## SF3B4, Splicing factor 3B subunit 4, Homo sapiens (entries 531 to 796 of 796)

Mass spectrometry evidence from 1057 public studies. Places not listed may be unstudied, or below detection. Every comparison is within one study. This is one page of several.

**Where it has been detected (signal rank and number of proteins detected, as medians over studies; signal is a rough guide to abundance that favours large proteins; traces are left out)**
- lung tumor — no. 2900 of 5700 (4 studies, 2100 to 3700)
- urothelial tumor cells — no. 2400 of 3700 (1 study)
- LS1034 cells — no. 3400 of 7900 (1 study)
- urothelial cells — no. 3400 of 7500 (1 study)
- Hep3B2.1-7 cells — no. 3200 of 6600 (1 study)
- liver — no. 2800 of 5000 (8 studies, middle half 2100 to 3100)
- exocrine pancreas parenchyma — no. 3000 of 5900 (1 study)
- urothelial cells (Homo sapiens with BK polyomavirus) — no. 3400 of 7500 (1 study)
- stem cell-derived cardiomyocyte aggregates — no. 2500 of 4000 (1 study)
- NIH:OVCAR-3 cells — no. 2800 of 4900 (1 study)
- HFF-1 cells (Homo sapiens with Human betaherpesvirus 5) — no. 2800 of 5100 (1 study)
- HK-2 cells (Homo sapiens with Severe acute respiratory syndrome coronavirus 2) — no. 2600 of 4300 (1 study)
- testis — no. 3000 of 5700 (1 study)
- differentiated neural progenitor cells — no. 3100 of 5900 (1 study)
- left ventricle — no. 2500 of 3800 (1 study)
- MEL202 R625G-DEG cells — no. 3600 of 7900 (1 study)
- bone marrow mesenchymal stem cells — no. 3000 of 5500 (2 studies, 2600 to 3500)
- iPSC-derived macrophages — no. 3000 of 5300 (3 studies, 2200 to 4400)
- pancreatic islets — no. 3100 of 5800 (2 studies, 2900 to 3300)
- colon goblet cells — no. 3400 of 6800 (1 study)
- microglia — no. 3500 of 7200 (1 study)
- SK-N-SH cells (Homo sapiens with Severe acute respiratory syndrome coronavirus 2) — no. 2800 of 4600 (1 study)
- MDA-MB-415 cells — no. 2600 of 4000 (1 study)
- trophectoderm-like cells — no. 3800 of 8600 (1 study)
- cortical organoids — no. 2900 of 4800 (5 studies, 630 to 3200)
- oral squamous cell carcinoma — no. 2800 of 4600 (1 study)
- WaGa cells (Homo sapiens with Merkel cell polyomavirus) — no. 2700 of 4200 (1 study)
- SW480 and SW620 cells — no. 2500 of 3700 (1 study)
- induced neurons — no. 3800 of 8100 (2 studies, 2600 to 5000)
- Huh7 cells (Homo sapiens with MERS coronavirus) — no. 3500 of 6900 (1 study)
- H4 cells — no. 3100 of 5100 (1 study)
- valve interstitial cells — no. 3700 of 7600 (1 study)
- Hs 578T cells — no. 3200 of 5600 (2 studies, 3100 to 3400)
- kidney tubulointerstitium — no. 3600 of 6800 (1 study)
- bladder cancer cell lines — no. 3000 of 4900 (1 study)
- VL-17A cells — no. 3400 of 6100 (1 study)
- brain — no. 3100 of 5100 (1 study)
- iPSC-derived dopaminergic neurons — no. 4100 of 8800 (1 study)
- MUTZ-3 cells — no. 2900 of 4200 (1 study)
- MRC-5 cells (Homo sapiens with Simian adenovirus Y25 with Severe acute respiratory syndrome coronavirus 2) — no. 3400 of 5900 (1 study)
- SNU-423 cells — no. 3600 of 6600 (1 study)
- lung microvascular endothelial cells — no. 3100 of 4600 (1 study)
- KBM-7 cells — no. 3900 of 7500 (1 study)
- A549-hACE2 cells (Homo sapiens with Severe acute respiratory syndrome coronavirus 2) — no. 3700 of 6700 (1 study)
- iPSC-derived microglia — no. 3700 of 6700 (2 studies, 3600 to 3900)
- endothelial cells — no. 3000 of 4300 (1 study)
- B cells — no. 3200 of 4900 (2 studies, 1700 to 4600)
- HCCLM3 cells — no. 3500 of 5800 (1 study)
- SK-MEL-239 cells — no. 3100 of 4700 (1 study)
- A549-hACE2 cells — no. 3800 of 6700 (1 study)
- colorectal cancer organoids — no. 3700 of 6300 (2 studies, 3100 to 4300)
- tumor — no. 3700 of 6200 (1 study)
- Panc 10.05 cells — no. 3500 of 5500 (1 study)
- iPSC-derived retinal pigment epithelium — no. 4100 of 7600 (1 study)
- blastocyst — no. 3600 of 5800 (1 study)
- patient-derived tumoroids — no. 3800 of 6600 (1 study)
- Huh7 cells (Homo sapiens with SARS coronavirus) — no. 3800 of 6500 (1 study)
- cervical squamous cell carcinoma cells — no. 3800 of 6300 (1 study)
- luminal progenitor cells — no. 3700 of 5800 (1 study)
- proximal tubular epithelial cells — no. 3900 of 6400 (1 study)
- organotypic epidermis — no. 4000 of 6700 (1 study)
- K029A cells — no. 4000 of 6600 (1 study)
- medulloblastoma tumor — no. 4500 of 8300 (1 study)
- BT-549 cells — no. 4200 of 7000 (3 studies, 3100 to 4500)
- NCI-H292 cells — no. 3900 of 6000 (1 study)
- kidney tubular epithelial cells — no. 4800 of 9200 (1 study)
- bone marrow plasma cells — no. 3900 of 5900 (1 study)
- TEX cells — no. 4200 of 6800 (1 study)
- LNCaP AI cells — no. 4200 of 6700 (1 study)
- HFFF2 cells — no. 4300 of 6700 (1 study)
- vertebra — no. 4000 of 5700 (1 study)
- NCI-H929 cells — no. 4900 of 8500 (1 study)
- embryoid bodies — no. 4500 of 7200 (1 study)
- fibroblasts (Homo sapiens with Murine respirovirus) — no. 4600 of 7300 (1 study)
- HFFF2 cells (Homo sapiens with Human betaherpesvirus 5) — no. 4500 of 6800 (1 study)
- THP-1 macrophages (Homo sapiens with Vaccinia virus) — no. 4700 of 7200 (1 study)
- osteoblasts — no. 4700 of 7100 (1 study)
- foreskin fibroblasts — no. 4800 of 7200 (1 study)
- Flp-In T-REx 293 cells — no. 5400 of 8300 (1 study)
- prefrontal cortex — no. 5600 of 8500 (1 study)
- OCI-Ly1 cells — no. 5400 of 7900 (1 study)
- RC-K8 cells — no. 5300 of 7800 (1 study)
- D283 Med cells — no. 6100 of 9600 (1 study)
- JJN-3 cells — no. 5900 of 8400 (1 study)

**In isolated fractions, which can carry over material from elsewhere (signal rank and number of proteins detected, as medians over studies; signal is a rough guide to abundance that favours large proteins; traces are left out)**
- HEK293F cells, nucleus — no. 230 of 5100 (1 study)
- naive pluripotent stem cells, chromatin — no. 250 of 5600 (1 study)
- pancreatic cancer cell lines, nucleus — no. 270 of 2800 (1 study)
- HEK293 cells, exported nanoparticle-condensate complexes — no. 280 of 2500 (1 study)
- foreskin fibroblasts, nucleus — no. 400 of 4500 (1 study)
- HEK293 cells, nucleoplasm — no. 380 of 4000 (1 study)
- HEK293 cells, Sarkosyl-soluble fraction — no. 500 of 3300 (1 study)
- HEK293 cells, chromatin — no. 610 of 4500 (1 study)
- U2OS cells, microtubule-enriched residue — no. 510 of 2800 (1 study)
- REH cells, nucleus — no. 360 of 1400 (1 study)
- HD-MB03 cells, nucleus — no. 450 of 2200 (1 study)
- U2OS cells, chromatin — no. 610 of 3600 (2 studies, 430 to 780)
- AC16 cells, extracellular vesicles — no. 500 of 2000 (1 study)
- glioblastoma cells, mitochondria-associated membranes — no. 990 of 7500 (1 study)
- HEK293T cells, microsomes — no. 910 of 6400 (1 study)
- MDA-MB-231 cells, nucleus — no. 820 of 4600 (1 study)
- rhabdomyosarcoma cells, membranes — no. 830 of 4500 (1 study)
- ASC52telo cells, extracellular vesicles — no. 760 of 3700 (1 study)
- U2OS cells, nucleus — no. 610 of 2300 (2 studies, 450 to 760)
- fetal cortex cerebroids, soluble ECM fraction — no. 670 of 2800 (1 study)
- HCT116 cells, nucleus — no. 660 of 2700 (3 studies, 360 to 810)
- Man-13 embryonic stem cells, culture medium — no. 630 of 2300 (1 study)
- HCT116 cells, cytoplasm — no. 820 of 3200 (1 study)
- iPSC-derived cardiac fibroblast matrix, decellularized extracellular matrix — no. 1100 of 5700 (1 study)
- BLaER1 cells, chromatin — no. 1000 of 4800 (1 study)
- fibroblasts, nucleus (Homo sapiens with Murine respirovirus) — no. 1300 of 6600 (1 study)
- 16HBE14o- cells, microvesicles — no. 1000 of 3800 (1 study)
- KBM-7 cells, chromatin — no. 960 of 3200 (1 study)
- AMO-1 cells, cell surface — no. 990 of 3400 (1 study)
- NGP cells, plasma membrane — no. 1300 of 5500 (1 study)
- MDA-MB-231 cells, membranes — no. 1200 of 4300 (1 study)
- fibroblasts, nucleus — no. 1400 of 6600 (1 study)
- MDA-MB-231 cells, cytosol — no. 1200 of 4200 (1 study)
- IMR-90 cells, soluble fraction — no. 1500 of 7100 (1 study)
- Jurkat cells, extracellular vesicles — no. 1100 of 3600 (1 study)
- HCT116 cells, membranes — no. 1100 of 3800 (1 study)
- A549 cells, early endosomes (Homo sapiens with Influenza A virus) — no. 1700 of 7400 (1 study)

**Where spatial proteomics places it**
- nucleus — U2OS cells, NCI-H2009 cells, NCI-H727 cells, HEK293 cells, iNeurons, CFBE41o- cells
- nucleus, including speckles — HCC827 cells, NCI-H322 cells

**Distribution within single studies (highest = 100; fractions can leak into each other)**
- bone cancer cell lines 100, haematopoietic and lymphoid cancer cell lines 95, esophagus cancer cell lines 82, endometrium cancer cell lines 70, down to thyroid cancer cells 38
- HCC1187 cells 100, HCC70 cells 78, MCF7 cells 73, HCC1954 cells 68, down to SK-BR-3 cells 51
- RKO cells 100, induced pluripotent stem cells 99, HT-29 cells 52
- HEL92.1.7 cells 100, SET-2 cells 97, PL-21 cells 97, UT-7 cells 86, down to ME-1 cells 40
- Hep3B cells 100, HLE cells 80, SNU-387 cells 76, HLF cells 75, down to SNU-182 cells 46
- SK-MEL-147 cells 100, NCI-H2030 cells 89, Jurkat cells 81, NCI-H1975 cells 75, down to MCF7 cells 48
- AsPC-1 cells 100, HPAC cells 91, MIA PaCa-2 cells 53, SW1990 cells 52, down to Panc 10.05 cells 37
- Hep3B cells 100, PH5CH-LTm cells 99, PH5CM-LTb1 cells 84, HLE cells 80, down to SNU-182 cells 46
- NCI-H23 cells culture medium 100, NCI-H1437 cells culture medium 63, NCI-H1975 cells culture medium 44
- PANC-1 cells 100, PANC-1 and stellate cell co-culture 63
- OVSAHO cells 100, JHOC-5 cells 79, ES-2 cells 77, CaOV3 cells 69, down to NIH:OVCAR-3 cells 40
- fractions of neural stem cells: nucleus 100, whole 51, cytosol 46
- fractions of HEK293T cells: microsomes 100, whole 53, SEC61b-positive ER membrane vesicles 39
- fractions of MDA-MB-231 cells: large extracellular vesicles 100, small extracellular vesicles 36, blebbisomes 26, motile vesicles 10

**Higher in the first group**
- auranofin vs untreated control, in human A375 melanoma cells: 2× (n=3)
- day 25 vs day 0 of differentiation, in human cerebral organoids derived from stem cells: 1.4× (n=4)
- covalent PIN1 inhibitor CL41 vs DMSO, in cultured human cells: 1.4× (n=2)
- neoplastic parenchyma vs histologically healthy acinar parenchyma, in microdissected parenchymal regions of pancreas from pancreatic ductal adenocarcinoma patients: 1.9× (n=9)
- 5 µM FRB44 vs untreated, in patient-derived GNS166 glioma stem cells cultured as adherent neural stem cell cultures: 2.1× (n=4)
- 5 µM FRB56 vs untreated, in patient-derived GNS166 glioma stem cells cultured as adherent neural stem cell cultures: 1.9× (n=4)
- poliovirus (4 h) vs mock, in polysomes isolated from human Huh7 cells: quantified only in Polio 4 h (n=3)
- iPSC 201B7 vs parental dermal fibroblasts, in human induced pluripotent stem cells 201B7 vs human dermal fibroblasts HDF1388 in culture: 2× (n=3)
- chronic BRAF-inhibitor resistant vs parental, both DMSO-treated, in human K029A melanoma cells: 1.6× (n=3)
- polyomavirus BK nephropathy vs stable graft function control, in formalin-fixed paraffin-embedded kidney transplant biopsies from patients: quantified only in BK nephropathy (n=5, technical repeats)
- hepatocellular carcinoma tumor vs adjacent non-tumor tissue, in liver tissue from patients with hepatocellular carcinoma: 2.3× (n=124)
- FGF2 (24 h) vs control, in human MCF-7 breast cancer cells: 1.6× (n=3)
- cisplatin-resistant vs cisplatin-sensitive, in human MDA-MB-231 triple-negative breast cancer cells: 1.7× (n=3)
- formalin-fixed paraffin-embedded vs fresh frozen preservation, in WHO grade I meningioma tumour tissue from patients: 1.8× (n=8)
- CREB knockdown vs control, in human neuroblastoma cells: 2.7× (n=3)
- acinar cell carcinoma vs normal, in formalin-fixed paraffin-embedded pancreas tissue from people: 1.6× (n=9)
- pancreatoblastoma vs normal, in formalin-fixed paraffin-embedded pancreas tissue from people: 1.9× (n=9)
- 48 h after enzymatic dissociation vs undissociated monolayer, in human induced pluripotent stem cell-derived retinal pigment epithelium monolayers: 1.3× (n=3)
- rosiglitazone vs DMSO (8 days), in in vitro differentiated human SGBS adipocytes: 1.9× (n=3)
- 10 µM TBBPS vs DMSO (8 days), in in vitro differentiated human SGBS adipocytes: 2.2× (n=4)
- 10 µM TCBPS vs DMSO (8 days), in in vitro differentiated human SGBS adipocytes: 1.6× (n=4)
- 2 days after wounding vs 1 day after wounding, in full-thickness skin biopsies from leg wounds of healthy older adults: 1.5× (n=14)
- 7 days after wounding vs 1 day after wounding, in full-thickness skin biopsies from leg wounds of healthy older adults: 1.4× (n=14)
- hypoxia vs normoxia, both at pH 7.4, in human SW1222 colorectal cancer cells: 1.5× (n=3)
- oxaliplatin vs untreated, both with OGT knockdown, in human SW620 colorectal cancer cells: 2.2× (n=3)
- Pladienolide B (1.5 nM, 48 h) vs untreated, in human SW620 colorectal adenocarcinoma cells: 1.4× (n=3)
- DYRK1A inhibitor SM13797 (24 h) vs DMSO, in human THP-1 cells: 1.3× (n=3)
- H2O2 (20 min) vs untreated, in chromatin fraction of human U2OS cells: 1.5× (n=4)
- H2O2 (60 min) vs untreated, in chromatin fraction of human U2OS cells: 1.7× (n=4)
- IFN-γ (24 h) vs untreated control at 24 h, in human U-2 OS osteosarcoma cells: 1.7× (n=3)

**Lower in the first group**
- day 70 vs day 0 of differentiation, in human cerebral organoids derived from stem cells: 1.4× (n=4)
- day 120 vs day 0 of differentiation, in human cerebral organoids derived from stem cells: 1.7× (n=4)
- neurons vs neural progenitor cells, in cortical neurons differentiated from human induced pluripotent stem cells vs neural progenitor cells differentiated from human induced pluripotent stem cells: 1.7× (n=6)
- cortical organoids (IDMA medium) vs undifferentiated iPSCs, in 10-week cortical organoids differentiated from human induced pluripotent stem cells vs human induced pluripotent stem cells (UCLiOO017-A-1 line): 2.7× (n=3)
- 90 days of differentiation vs undifferentiated stem cells, in human neocortex-derived neuroepithelial stem cell cultures: 1.6× (n=3)
- rosiglitazone vs solvent control, in adipocytes differentiated in culture from stromal vascular fraction cells of human subcutaneous adipose tissue: 2× (n=7)
- 3D bioreactor vs 2D plate culture, exomeres, in conditioned medium of human DiFi colorectal cancer cells: 5.2× (n=3)
- 3D bioreactor vs 2D plate culture, supermeres, in conditioned medium of human DiFi colorectal cancer cells: quantified only in Supermere 2D (n=3)
- Barrett's esophagus vs normal esophagus, in esophageal biopsies from humans: 2.5× (n=5)
- POMGNT1 knockout vs wild type, in human HEK293T cells: 4.1× (n=5)
- testosterone, follistatin and myokine cocktail combined vs untreated, in human embryonic stem cell-derived skeletal muscle myotubes (GENEA016 line) differentiated in culture: 1.6× (n=3)
- ionizing radiation-induced senescence vs proliferating cells, in human hTERT RPE-1 retinal pigment epithelial cells: 1.9× (n=4)
- replicative senescent vs proliferative, both ATP-supplemented, in NP-40-insoluble fraction of human IMR90 lung fibroblasts: 1.6× (n=4)
- Ngn2-induced neurons (18 days) vs hiPSCs, in human hiPSC-derived Ngn2-induced neurons vs human hiPSCs: 2.8× (n=2)
- day 2 vs day 0 of neuronal differentiation, in H9 human embryonic stem cells differentiating into induced neurons by NGN2 induction: 1.4× (n=2)
- 9 days of differentiation vs undifferentiated iPSCs, in human iPSC-derived NGN2-induced glial-free excitatory neurons (igNeurons) differentiated from iPSCs: 2× (n=3)
- day 40 neurons vs undifferentiated iPSCs, in human iPSC-derived NGN2-induced glial-free excitatory neurons (igNeurons) differentiated from iPSCs: 3.6× (n=3)
- day 7 of neuronal induction vs undifferentiated iPSCs, in human iPSC-derived cells carrying doxycycline-inducible NGN2, cultured feeder-free: 2.1× (n=3)
- day 14 of neuronal induction vs undifferentiated iPSCs, in human iPSC-derived cells carrying doxycycline-inducible NGN2, cultured feeder-free: 1.8× (n=3)
- day 60 vs day 5 of maturation, wild type, in human iPSC-derived cardiomyocytes: 3.1× (n=3)
- day 21 of neuronal differentiation vs undifferentiated iPSCs, in human KOLF2.1J iPSCs differentiated into neurons in culture: 1.7× (n=5)
- HSV-1 (MOI 1, 5 days) vs mock infection, in human iPSC-derived (KOLF2.1J) neurons differentiated for 21 days: 1.5× (n=3)
- day 13 of differentiation vs day 0 iPSCs, in human Ff-I01 iPSCs differentiated into hepatocyte-like cells in 2D culture: 1.3× (n=3)
- day 21 of differentiation vs day 0 iPSCs, in human Ff-I01 iPSCs differentiated into hepatocyte-like cells in 2D culture: 1.7× (n=3)
- erdafitinib-resistant vs parental, in human JMSU1 bladder cancer cells: 1.8× (n=3)
- MYLIP knockdown vs non-targeting control, in lysosomes isolated by Lyso-IP from human K562 CRISPRi cells (total lysosomal extract): 1.5× (n=3)
- ATP6V1E1 knockdown vs non-targeting control, in lysosomes isolated by Lyso-IP from human K562 CRISPRi cells (total lysosomal extract): 2.4× (n=3)
- differentiation day 3 (72 h) vs proliferating myoblasts (day -1), in immortalized human KM155C25 skeletal muscle satellite cells: 1.4× (n=3)
- differentiation day 4 (96 h) vs proliferating myoblasts (day -1), in immortalized human KM155C25 skeletal muscle satellite cells: 1.8× (n=3)
- RUNX1 depletion vs control, in RNA-crosslinked protein interphase (OOPS) from human KU812 cells: 1.8× (n=3)
- palbociclib (7 days) vs DMSO, in serum-containing medium, in human MDA-MB-231 breast cancer cells: 1.9× (n=2)
- palbociclib (7 days) vs DMSO, serum-free medium for the last 24 h, in human MDA-MB-231 breast cancer cells: 1.7× (n=3)
- palbociclib (7 days) vs DMSO, in serum-free culture medium of human MDA-MB-231 breast cancer cells: 1.3× (n=3)
- day 59 duct-like organoids vs day 13 pancreatic progenitors, in pancreatic cells differentiated in vitro from human embryonic stem cell line HUES8: 1.4× (n=3)
- day 8 vs day 0 of neuronal induction, 2D culture, in human ReNcell neural stem cells differentiated into neurons: 1.7× (n=2)
- day 18 vs day 0 of neuronal induction, 2D culture, in human ReNcell neural stem cells differentiated into neurons: 1.8× (n=2)
- day 18 vs day 0 of neuronal induction, 3D culture, in human ReNcell neural stem cells differentiated into neurons: 2.6× (n=2)
- palbociclib 6 days vs 2 days, in human RPE1 cells arrested in G1 with palbociclib: 1.6× (n=3)
- 10 µM TCBPA vs DMSO (8 days), in in vitro differentiated human SGBS adipocytes: 2.3× (n=4)
- MZ1-resistant vs parental, in human SUM159 breast cancer cells: 2.4× (n=4)
- 2% DMSO vs N2B27 medium without DMSO, in human naive pluripotent stem cells differentiated in 2D culture toward trophectoderm: 1.7×
- aging vs control, in human WI-38 fibroblast cells: 2×

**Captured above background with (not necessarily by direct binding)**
- TRIM25-R54P vs no TRIM25 (knockout), mock-infected, in TRIM25 co-immunoprecipitations from TRIM25-knockout human 293T cells with doxycycline-inducible TRIM25: 8.9× (n=3)
- ARNTL pull-down vs IgG, enzalutamide-resistant 42D cells, in RIME pull-downs from human 42D enzalutamide-resistant prostate cancer cells: 4.9× (n=4)
- BirA*-TLK2 pull-down vs BirA* alone, in streptavidin pull-downs of biotinylated proteins from human AD-293 cells transiently expressing BirA* fusions, grown with biotin: 3.1× (n=9)
- DHX15 pull-down vs control IgG, in immunoprecipitates from cultured human cells carrying a control Renilla sgRNA: 28× (n=3)
- Sid bait pull-down vs resin without bait, monensin-treated cells, in Sid-bait resin pull-downs from human cultured cells: quantified only in monensin, Sid (n=3)
- XIST RNA FISH+ labeling vs control, in streptavidin pull-downs of biotinylated proteins from fixed human cultured cells: quantified only in XIST FISH+ (n=3)
- SpCas9-Flag pull-down vs negative control pull-down, in anti-FLAG pull-downs from human DU145 cells: 2.7× (n=3)
- x-alk-IAA probe with UV vs DMSO vehicle, in neutravidin pull-downs of clicked probe-labeled proteins from human epithelial cancer cells: 3.8× (n=4)
- RBM42-APEX2 pull-down vs parental control without APEX2, both etoposide-treated, in streptavidin pull-downs of biotinylated nuclear proteins from human HCT116 cells: 5.6× (n=3)
- UTP4-GFP pull-down vs control, in anti-GFP pull-downs from human HCT116 cells: 3.3× (n=3)
- EYA4-APEX vs cytosolic APEX, in APEX proximity-labelling streptavidin pull-downs from human HEK293 cells expressing mu-opioid receptor: 13× (n=3)
- full-length RNPS1-UltraID vs NLS-UltraID control, in streptavidin pull-downs of biotinylated proteins from human HEK293 Flp-In T-REx cells expressing Myc-UltraID constructs: quantified only in RNPS1 full-length (n=4)
- BirA*Flag-tLT330 pull-down vs BirA*Flag alone, in streptavidin pull-downs from human HEK293 cells: 4.5× (n=3)
- tLT330-BirA*Flag pull-down vs BirA*Flag alone, in streptavidin pull-downs from human HEK293 cells: 4.3× (n=3)
- TTC33-EGFP pull-down vs non-tagged control, in anti-GFP pull-downs from human HEK293-derived cells: quantified only in TTC33-EGFP (n=3)
- MBP-TTC33 pull-down vs empty-vector control, in pull-downs from human HEK293 cells: 44× (n=2)
- hydroxylamine-treated (S-palmitoylated protein enrichment) vs no hydroxylamine control, in acyl-biotin exchange streptavidin pull-downs from human HEK293 cells: quantified only in hydroxylamine (n=4)
- H1.2 pull-down vs empty beads, in Strep-Tactin pull-downs from human HEK293T cell lysate: 9.3× (n=3)
- BioID-Myc-EYA4 pull-down vs BioID-Myc alone, in streptavidin pull-downs of biotinylated proteins from human HEK293T cells expressing BioID-Myc constructs: 13× (n=4)
- GFP-PP1-NIPP1 pull-down vs GFP alone, in anti-GFP pull-downs from human HEK293T cells: quantified only in GFP-PP1-NIPP1 (n=3)
- GFP-WDFY2 pull-down vs GFP alone, in GFP-Trap pull-downs from human hTERT-RPE1 cells stably expressing GFP-WDFY2 vs GFP-Trap pull-downs from human hTERT-RPE1 cells stably expressing GFP: 7.5× (n=3)
- probe BG135 pull-down vs control beads, in streptavidin bead pull-downs from lysate of human INA-6 myeloma cells: 15× (n=3)
- MBD3-3xFLAG pull-down vs untagged control pull-down, in anti-FLAG pull-downs from nuclear extract of human induced pluripotent stem cells: quantified only in MBD3-FLAG (n=3)
- SOX11 antibody pull-down vs IgG control, in anti-SOX11 or IgG co-immunoprecipitations from formaldehyde-crosslinked human JeKo-1 mantle cell lymphoma cells: quantified only in JeKo-1 SOX11 IP (n=3)
- ARNTL pull-down vs IgG, cells in FBS, in RIME pull-downs from human LNCaP prostate cancer cells: 6.8× (n=4)
- ARNTL pull-down vs IgG, cells treated with enzalutamide for 48 h, in RIME pull-downs from human LNCaP prostate cancer cells: 5.2× (n=4)
- TRIM24 pull-down vs IgG, in RIME pull-downs from human MCF-7 cells: quantified only in MCF-7 TRIM24 (n=4)
- anti-ER pull-down vs rabbit IgG, both DMSO-treated, in RIME pull-downs from human MCF7 cells: 2.3× (n=4)
- anti-ER pull-down vs rabbit IgG, both Nutlin-treated, in RIME pull-downs from human MCF7 cells: 2.8× (n=4)
- StcE E447D pull-down vs unenriched lysate, in StcE E447D mucin pull-downs from human SK-BR-3 breast cancer cell lysate vs human SK-BR-3 breast cancer cell lysate: 11× (n=3)
- UVC-irradiated EdU-labelled vs UVC-irradiated unlabelled, in anti-EdU/streptavidin pull-downs of repaired chromatin from hTert-immortalised human skin fibroblasts: 2.4× (n=3)
- Flag-Tet2CD pull-down vs empty vector pull-down, in anti-FLAG pull-downs from human SW480 colon cancer cells: quantified only in SW480 Tet2CD (n=3, technical repeats)
- CDK11 pull-down vs rabbit IgG, DMSO-treated cells, in pull-downs from nuclear and chromatin lysates of human THP-1 cells: 11× (n=3)
- CDK11 pull-down vs rabbit IgG, OTS964-treated cells, in pull-downs from nuclear and chromatin lysates of human THP-1 cells: 12× (n=3)

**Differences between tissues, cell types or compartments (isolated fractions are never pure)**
- embryonal carcinoma cells vs foreskin fibroblasts, in Homo sapiens: quantified only in EC cells (n=3)
- late vs early endosomes, infected without amphotericin B, in Homo sapiens A549 cells: 1.5× lower (n=3)
- CAF secretome vs colorectal cancer cell secretome, in Homo sapiens culture medium: 1.5× lower (n=9)
- nucleus vs cytosol, resting cells, in Homo sapiens CD4+ T cells: 4.6× higher (n=3)
- isolated cerebral vessels vs bulk cortical tissue, in cortical brain tissue of healthy adult humans: 3× higher (n=4)
- nucleus vs cytoplasm in mock-infected cells, in Homo sapiens cultured cells: 9.4× higher (n=4)
- exomeres vs extracellular vesicle pellet, 2D culture, in conditioned medium of human DiFi colorectal cancer cells: 3.4× higher (n=3)
- supermeres vs extracellular vesicle pellet, 2D culture, in conditioned medium of human DiFi colorectal cancer cells: 3× higher (n=3)
- embryonic stem cells vs foreskin fibroblasts, in Homo sapiens: quantified only in hESCs (n=3)
- foreskin fibroblasts vs HS980 embryonic stem cells, in Homo sapiens: 1.4× lower (n=3)
- nuclear vs cytoplasmic fraction, mock-infected, in Homo sapiens foreskin fibroblasts: 19× higher (n=3)
- HCT116 vs HCT15 cells, both with BSA vehicle, in Homo sapiens: 1.8× higher (n=6)
- nuclear fraction vs cytoplasmic fraction, in Homo sapiens HEK293F cells: 17× higher (n=4)
- microsomes vs cell lysate, in human HEK293T cells expressing cleavable epitope-tagged REEP5: 1.9× higher (n=3)
- microsomes vs cell lysate, in human HEK293T cells expressing cleavable epitope-tagged SEC61b: 1.8× higher (n=3)
- HT-29 cells vs iPSCs, in Homo sapiens: 1.9× lower (n=3)
- neurites vs somata, wild-type ZNF804A, in Homo sapiens iPSC-derived cortical neurons: 1.6× lower (n=5)
- KURAMOCHI vs OVSAHO cells, in Homo sapiens: 1.7× lower (n=6)
- CD44-negative GLAST-negative oligodendrocyte-like cells vs CD44-positive GLAST-positive astrocyte-like cells, in sorted cells of the IDH1-mutant astrocytoma-derived line LGG275 after growth factor withdrawal: 1.8× higher (n=3)
- MCF-7 vs HEK293 cells, in Homo sapiens: 1.7× higher (n=3)
- MoVes vs small EVs, in extracellular vesicles from human MDA-MB-231 breast cancer cells: 3.6× lower (n=3)
- nucleus vs whole cell input, in human neural stem cells: 2× higher (n=4)
- nucleus vs cytosol, in human neural stem cells: 2.2× higher (n=4)